# LYRM4 LYR motif-containing protein 4, Bos taurus

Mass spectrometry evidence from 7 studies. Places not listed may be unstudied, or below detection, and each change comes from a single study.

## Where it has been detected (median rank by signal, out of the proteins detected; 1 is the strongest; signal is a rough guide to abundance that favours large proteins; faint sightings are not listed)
  myoblasts | #850 of 4800 (1 study)
  sperm | #580 of 2000 (2 studies, 490 to 670)
  granulosa cells | #2200 of 4100 (1 study)
  kidney | #2600 of 5200 (1 study)
  testis | #2600 of 4400 (1 study)

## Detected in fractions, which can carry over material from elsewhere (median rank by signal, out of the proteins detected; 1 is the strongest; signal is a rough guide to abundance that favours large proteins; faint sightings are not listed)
  heart, mitochondria | #500 of 3500 (1 study)